**Protein abundance in unstimulated human NCI-H838 lung carcinoma cells (1 to 392 of 3143)**

NCI-H838 is a human non-small cell lung carcinoma cell line. Whole-cell lysates of cells grown without added stimulus were digested and analysed by label-free shotgun proteomics. They served as the untreated baseline for a transforming growth factor-beta (TGF-beta) stimulation benchmark experiment.

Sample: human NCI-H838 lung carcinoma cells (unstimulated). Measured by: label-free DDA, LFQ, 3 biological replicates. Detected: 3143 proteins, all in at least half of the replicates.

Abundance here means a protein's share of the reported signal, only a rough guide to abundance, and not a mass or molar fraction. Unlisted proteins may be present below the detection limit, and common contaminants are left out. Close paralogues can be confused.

ACTG1 [P63261]: 50000 ppm; GAPDH [P04406]: 27000 ppm; ENO1 [P06733]: 23000 ppm; VIM [P08670]: 19000 ppm; HSP90AB1 [P08238]: 17000 ppm; LDHB [P07195]: 17000 ppm; TUBA1B [P68363]: 15000 ppm; TUBB4B [P68371]: 13000 ppm; HSPA8 [P11142]: 13000 ppm; EEF1A2 [Q05639]: 12000 ppm; HSPD1 [P10809]: 12000 ppm; PKM [P14618]: 10000 ppm; PLEC [Q15149]: 7600 ppm; CFL1 [P23528]: 7500 ppm; EEF2 [P13639]: 7000 ppm; ALDOA [P04075]: 7000 ppm; MYH9 [P35579]: 6800 ppm; DYNC1H1 [Q14204]: 6500 ppm.
LDHA [P00338]: 6300 ppm; LMNA [P02545]: 6200 ppm; H2BC12L/H2BC14/H2BC15/… [P57053]: 6100 ppm; FLNA [P21333]: 6000 ppm; PRDX1 [Q06830]: 5800 ppm; TUBB [P07437]: 5500 ppm; EEF1A1/EEF1A1P5 [P68104]: 5500 ppm; TKT [P29401]: 5300 ppm; HSP90AA1 [P07900]: 5200 ppm; ACTN4 [O43707]: 5200 ppm; ANXA2/ANXA2P2 [P07355]: 5200 ppm; GSTP1 [P09211]: 5100 ppm; PGK1 [P00558]: 5000 ppm; AHNAK [Q09666]: 4800 ppm; PGD [P52209]: 4600 ppm; PPIA [P62937]: 4500 ppm; MSN [P26038]: 4500 ppm; HSP90B1 [P14625]: 4400 ppm.
ATP5F1B [P06576]: 4400 ppm; PFN1 [P07737]: 4200 ppm; ANXA5 [P08758]: 4200 ppm; FLNB [O75369]: 4200 ppm; HNRNPA2B1 [P22626]: 4100 ppm; RPS27A/UBA52/UBB/… [P62979]: 4000 ppm; KRT8 [P05787]: 4000 ppm; NQO1 [P15559]: 3900 ppm; IQGAP1 [P46940]: 3900 ppm; UCHL1 [P09936]: 3800 ppm; H2AC14/H2AC12/H2AJ/… [Q99878]: 3800 ppm; FASN [P49327]: 3700 ppm; HSPA5 [P11021]: 3500 ppm; ACTA1/ACTC1/ACTA2/… [P68133]: 3500 ppm; AKR1B1 [P15121]: 3400 ppm; ATP5F1A [P25705]: 3300 ppm; HNRNPM [P52272]: 3300 ppm; NPM1 [P06748]: 3200 ppm.
VCP [P55072]: 3100 ppm; TPI1 [P60174]: 3000 ppm; HSPA9 [P38646]: 2900 ppm; HNRNPA1/HNRNPA1L2 [P09651]: 2900 ppm; HNRNPK [P61978]: 2900 ppm; SERPINH1 [P50454]: 2800 ppm; CES1 [P23141]: 2800 ppm; STIP1 [P31948]: 2800 ppm; CALR [P27797]: 2800 ppm; H4C1 [P62805]: 2700 ppm; GPI [P06744]: 2700 ppm; ANXA1 [P04083]: 2600 ppm; KRT18 [P05783]: 2600 ppm; NCL [P19338]: 2500 ppm; NME2/NME2P1 [P22392]: 2500 ppm; HSPE1 [P61604]: 2500 ppm; ATP1A1 [P05023]: 2500 ppm; CCT8 [P50990]: 2500 ppm.
CCT2 [P78371]: 2400 ppm; MDH2 [P40926]: 2400 ppm; ACLY [P53396]: 2400 ppm; PDIA3 [P30101]: 2400 ppm; YWHAZ [P63104]: 2300 ppm; PRDX6 [P30041]: 2300 ppm; CLTC [Q00610]: 2300 ppm; YWHAE [P62258]: 2200 ppm; EIF4A2 [Q14240]: 2200 ppm; HSPB1 [P04792]: 2100 ppm; HSPA1B/HSPA1A [P0DMV9]: 2100 ppm; FSCN1 [Q16658]: 2100 ppm; TLN1 [Q9Y490]: 2100 ppm; H3C15/H3-4/H3-3A/… [Q71DI3]: 2000 ppm; CCT3 [P49368]: 2000 ppm; HNRNPU [Q00839]: 2000 ppm; P4HB [P07237]: 1900 ppm; UBA1 [P22314]: 1900 ppm.
HNRNPC [P07910]: 1900 ppm; PRKDC [P78527]: 1900 ppm; EEF1G [P26641]: 1800 ppm; DHX9 [Q08211]: 1800 ppm; CCT5 [P48643]: 1800 ppm; XRCC6 [P12956]: 1800 ppm; RPL4 [P36578]: 1800 ppm; RPS3 [P23396]: 1800 ppm; RPS4X [P62701]: 1800 ppm; HSPA4 [P34932]: 1700 ppm; GDI2 [P50395]: 1600 ppm; XRCC5 [P13010]: 1600 ppm; DNM1L [O00429]: 1600 ppm; CCT6A [P40227]: 1600 ppm; CCT4 [P50991]: 1600 ppm; SPTAN1 [Q13813]: 1600 ppm; MAP4 [P27816]: 1600 ppm; CAP1 [Q01518]: 1500 ppm.
TRIM28 [Q13263]: 1500 ppm; PFKP [Q01813]: 1500 ppm; IMPDH2 [P12268]: 1500 ppm; ATIC [P31939]: 1500 ppm; SPTBN1 [Q01082]: 1500 ppm; GANAB [Q14697]: 1500 ppm; TXN [P10599]: 1500 ppm; CKB [P12277]: 1500 ppm; TCP1 [P17987]: 1500 ppm; TALDO1 [P37837]: 1500 ppm; TUFM [P49411]: 1400 ppm; TPM4 [P67936]: 1400 ppm; RPL3 [P39023]: 1400 ppm; EIF3A [Q14152]: 1400 ppm; HNRNPA3 [P51991]: 1400 ppm; EIF4A1 [P60842]: 1400 ppm; WDR1 [O75083]: 1400 ppm; SLC3A2 [P08195]: 1300 ppm.
CTTN [Q14247]: 1300 ppm; PREP [P48147]: 1300 ppm; PGAM1 [P18669]: 1300 ppm; EPRS1 [P07814]: 1300 ppm; AHCY [P23526]: 1300 ppm; CCT7 [Q99832]: 1300 ppm; RPS9 [P46781]: 1300 ppm; RPS3A [P61247]: 1200 ppm; PRDX5 [P30044]: 1200 ppm; HMGB1/HMGB1P1 [P09429]: 1200 ppm; ACTN1 [P12814]: 1200 ppm; RAN [P62826]: 1200 ppm; PRKCSH [P14314]: 1200 ppm; SND1 [Q7KZF4]: 1200 ppm; DPYSL2 [Q16555]: 1200 ppm; SFPQ [P23246]: 1200 ppm; RPL5 [P46777]: 1200 ppm; KARS1 [Q15046]: 1200 ppm.
SLC25A6 [P12236]: 1200 ppm; ANXA6 [P08133]: 1200 ppm; RECQL [P46063]: 1200 ppm; CDC37 [Q16543]: 1200 ppm; PPIB [P23284]: 1200 ppm; IDH1 [O75874]: 1200 ppm; RPLP0/RPLP0P6 [P05388]: 1200 ppm; RACK1 [P63244]: 1100 ppm; PC [P11498]: 1100 ppm; RPL13 [P26373]: 1100 ppm; VCL [P18206]: 1100 ppm; G6PD [P11413]: 1100 ppm; PABPC1 [P11940]: 1100 ppm; MVP [Q14764]: 1100 ppm; HNRNPH1 [P31943]: 1100 ppm; GSTM3 [P21266]: 1100 ppm; VDAC2 [P45880]: 1100 ppm; TAGLN2 [P37802]: 1100 ppm.
NONO [Q15233]: 1100 ppm; LGALS1 [P09382]: 1100 ppm; RAB1B [Q9H0U4]: 1000 ppm; CAPZA1 [P52907]: 1000 ppm; VDAC1 [P21796]: 1000 ppm; CORO1B [Q9BR76]: 1000 ppm; COPA [P53621]: 1000 ppm; DDX5 [P17844]: 1000 ppm; PDCD6IP [Q8WUM4]: 1000 ppm; GOT2 [P00505]: 1000 ppm; TARS1 [P26639]: 1000 ppm; KPNB1 [Q14974]: 1000 ppm; RUVBL2 [Q9Y230]: 990 ppm; EIF4G1 [Q04637]: 990 ppm; COPB1 [P53618]: 980 ppm; RPL8 [P62917]: 980 ppm; ILF3 [Q12906]: 980 ppm; GCN1 [Q92616]: 980 ppm.
CAD [P27708]: 980 ppm; RPN1 [P04843]: 980 ppm; HNRNPL [P14866]: 980 ppm; RARS1 [P54136]: 980 ppm; HNRNPD [Q14103]: 960 ppm; MATR3 [P43243]: 960 ppm; RPL6 [Q02878]: 960 ppm; AKR1C3 [P42330]: 950 ppm; NPEPPS [P55786]: 950 ppm; HADHA [P40939]: 930 ppm; RPSA [P08865]: 930 ppm; PDIA4 [P13667]: 920 ppm; RPS2 [P15880]: 920 ppm; RUVBL1 [Q9Y265]: 910 ppm; MYOF [Q9NZM1]: 900 ppm; RPL7A [P62424]: 900 ppm; PHGDH [O43175]: 890 ppm; LRPPRC [P42704]: 880 ppm.
PSMD2 [Q13200]: 880 ppm; SARS1 [P49591]: 880 ppm; SYNCRIP [O60506]: 880 ppm; PTBP1 [P26599]: 880 ppm; RPS7 [P62081]: 870 ppm; DDX39B [Q13838]: 870 ppm; H1-2 [P16403]: 860 ppm; CALU [O43852]: 860 ppm; PARK7 [Q99497]: 860 ppm; PARP1 [P09874]: 850 ppm; PHB2 [Q99623]: 850 ppm; KIF5B [P33176]: 850 ppm; DARS1 [P14868]: 850 ppm; EEF1D [P29692]: 840 ppm; RPS8 [P62241]: 840 ppm; CANX [P27824]: 830 ppm; PLIN3 [O60664]: 820 ppm; HDLBP [Q00341]: 820 ppm.
MAGEA4 [P43358]: 810 ppm; RPN2 [P04844]: 810 ppm; PHB1 [P35232]: 800 ppm; MYH10 [P35580]: 800 ppm; SLC25A3 [Q00325]: 800 ppm; QARS1 [P47897]: 800 ppm; MYL6 [P60660]: 800 ppm; EIF5A/EIF5AL1 [P63241]: 800 ppm; CACYBP [Q9HB71]: 790 ppm; LTA4H [P09960]: 790 ppm; PCBP2 [Q15366]: 790 ppm; PGM1 [P36871]: 790 ppm; RPL27 [P61353]: 780 ppm; CLIC1 [O00299]: 780 ppm; ATP6V1A [P38606]: 780 ppm; MDH1 [P40925]: 780 ppm; NAMPT [P43490]: 780 ppm; YWHAG [P61981]: 770 ppm.
DDX3X/DDX3Y [O00571]: 770 ppm; PTGR1 [Q14914]: 770 ppm; PPP2R1A [P30153]: 760 ppm; PAICS [P22234]: 760 ppm; RPL10A [P62906]: 760 ppm; ECH1 [Q13011]: 750 ppm; HYOU1 [Q9Y4L1]: 740 ppm; TPT1 [P13693]: 740 ppm; COPB2 [P35606]: 740 ppm; RPL7 [P18124]: 740 ppm; COPG1 [Q9Y678]: 740 ppm; RPS16 [P62249]: 730 ppm; MTHFD1 [P11586]: 720 ppm; RPL18 [Q07020]: 720 ppm; TFRC [P02786]: 720 ppm; RPL17 [P18621]: 720 ppm; HDGF [P51858]: 720 ppm; IDH2 [P48735]: 710 ppm.
PYGL [P06737]: 710 ppm; ALDOC [P09972]: 700 ppm; PSMA5 [P28066]: 700 ppm; ILF2 [Q12905]: 700 ppm; LARS1 [Q9P2J5]: 690 ppm; AKR1A1 [P14550]: 690 ppm; IARS1 [P41252]: 690 ppm; GLS [O94925]: 680 ppm; HSPH1 [Q92598]: 680 ppm; RAB7A [P51149]: 680 ppm; EIF3B [P55884]: 670 ppm; AHSA1 [O95433]: 670 ppm; RPL11 [P62913]: 660 ppm; SF3B1 [O75533]: 660 ppm; FKBP4 [Q02790]: 660 ppm; STAT1 [P42224]: 660 ppm; RPS6 [P62753]: 660 ppm; PDIA6 [Q15084]: 640 ppm.
HK1 [P19367]: 640 ppm; SF3B2 [Q13435]: 640 ppm; EZR [P15311]: 640 ppm; HSD17B4 [P51659]: 640 ppm; AMPD2 [Q01433]: 640 ppm; RPS14 [P62263]: 630 ppm; GART [P22102]: 630 ppm; CAPN1 [P07384]: 630 ppm; PLS3 [P13797]: 630 ppm; ATP2A2 [P16615]: 630 ppm; FLOT1 [O75955]: 630 ppm; ARF4 [P18085]: 620 ppm; RPS11 [P62280]: 620 ppm; GARS1 [P41250]: 620 ppm; RBMX [P38159]: 610 ppm; NAP1L1 [P55209]: 610 ppm; DDX17 [Q92841]: 610 ppm; RPL10 [P27635]: 600 ppm.
HADHB [P55084]: 600 ppm; CALD1 [Q05682]: 600 ppm; ITGB1 [P05556]: 600 ppm; RPS18 [P62269]: 600 ppm; EIF3C/EIF3CL [Q99613]: 600 ppm; RPS5 [P46782]: 590 ppm; SNRNP200 [O75643]: 590 ppm; LMNB1 [P20700]: 590 ppm; SSB [P05455]: 590 ppm; ACADVL [P49748]: 590 ppm; ARCN1 [P48444]: 590 ppm; TXNRD1 [Q16881]: 590 ppm; VARS1 [P26640]: 590 ppm; MAP1B [P46821]: 590 ppm; PPFIBP1 [Q86W92]: 590 ppm; MYO1C [O00159]: 580 ppm; CAPZB [P47756]: 580 ppm; ARPC2 [O15144]: 580 ppm.
PYGB [P11216]: 570 ppm; ARF1/ARF3 [P84077]: 570 ppm; CSE1L [P55060]: 570 ppm; NNMT [P40261]: 570 ppm; ANPEP [P15144]: 570 ppm; DDOST [P39656]: 570 ppm; ACTR3 [P61158]: 560 ppm; GFPT1 [Q06210]: 560 ppm; YBX1 [P67809]: 560 ppm; YWHAB [P31946]: 560 ppm; SLC25A24 [Q6NUK1]: 560 ppm; PCBP1 [Q15365]: 550 ppm; PSMA1 [P25786]: 550 ppm; PSMC2 [P35998]: 550 ppm; GSN [P06396]: 550 ppm; PSMA7 [O14818]: 550 ppm; RAB11B/RAB11A [Q15907]: 550 ppm; TUBB6 [Q9BUF5]: 550 ppm.
EIF2S3/EIF2S3B [P41091]: 550 ppm; RPL15 [P61313]: 550 ppm; CAND1 [Q86VP6]: 540 ppm; AP2B1 [P63010]: 540 ppm; LASP1 [Q14847]: 530 ppm; PSMA6 [P60900]: 530 ppm; RPS20 [P60866]: 530 ppm; RPL12 [P30050]: 530 ppm; EIF2S1 [P05198]: 530 ppm; DPP3 [Q9NY33]: 520 ppm; NUDC [Q9Y266]: 520 ppm; PSMC1 [P62191]: 520 ppm; CBR1 [P16152]: 520 ppm; CALM3/CALM2/CALM1 [P0DP25]: 520 ppm; ACAA2 [P42765]: 510 ppm; USP5 [P45974]: 510 ppm; RPS15A [P62244]: 510 ppm; ACTR2 [P61160]: 510 ppm.
RPL18A [Q02543]: 510 ppm; H1-5 [P16401]: 510 ppm; PSMC5 [P62195]: 500 ppm; RRBP1 [Q9P2E9]: 500 ppm; SERBP1 [Q8NC51]: 500 ppm; CS [O75390]: 500 ppm; PSMD3 [O43242]: 500 ppm; IMMT [Q16891]: 500 ppm; KTN1 [Q86UP2]: 500 ppm; PA2G4 [Q9UQ80]: 500 ppm; CKAP4 [Q07065]: 500 ppm; DBN1 [Q16643]: 490 ppm; GMPS [P49915]: 490 ppm; RPS23 [P62266]: 490 ppm; PSMD1 [Q99460]: 490 ppm; KRT7 [P08729]: 490 ppm; KHSRP [Q92945]: 490 ppm; PSMD11 [O00231]: 490 ppm.
PSMC4 [P43686]: 490 ppm; UQCRC2 [P22695]: 480 ppm; TUBB3 [Q13509]: 480 ppm; PSMB5 [P28074]: 480 ppm; FUS [P35637]: 480 ppm; FDPS [P14324]: 480 ppm; HNRNPF [P52597]: 480 ppm; TSNAX [Q99598]: 470 ppm; WARS1 [P23381]: 470 ppm; RPS25 [P62851]: 470 ppm; RPS13 [P62277]: 470 ppm; RPL23A [P62750]: 470 ppm; VPS35 [Q96QK1]: 460 ppm; CNN3 [Q15417]: 460 ppm; EIF6 [P56537]: 460 ppm; RPL28 [P46779]: 460 ppm; PSMC6 [P62333]: 460 ppm; DHX15 [O43143]: 460 ppm.
RPL9 [P32969]: 460 ppm; UGP2 [Q16851]: 460 ppm; SF3B3 [Q15393]: 460 ppm; MCM7 [P33993]: 460 ppm; PRPF8 [Q6P2Q9]: 460 ppm; PSMB1 [P20618]: 460 ppm; GPD2 [P43304]: 450 ppm; SH3BGRL3 [Q9H299]: 450 ppm; RPL21 [P46778]: 450 ppm; NUMA1 [Q14980]: 450 ppm; HSPA2 [P54652]: 450 ppm; PSMC3 [P17980]: 450 ppm; UGGT1 [Q9NYU2]: 450 ppm; STAT3 [P40763]: 450 ppm.

Cytoskeletal proteins (cytoplasmic actin, vimentin, tubulins) and glycolytic enzymes (GAPDH, enolase, pyruvate kinase, aldolase) lead the list, as expected for a cultured cell line. Vimentin ranks well above keratin 8, suggesting a partly mesenchymal character. The neuronal-type deubiquitinase UCHL1 also ranks among the more abundant proteins.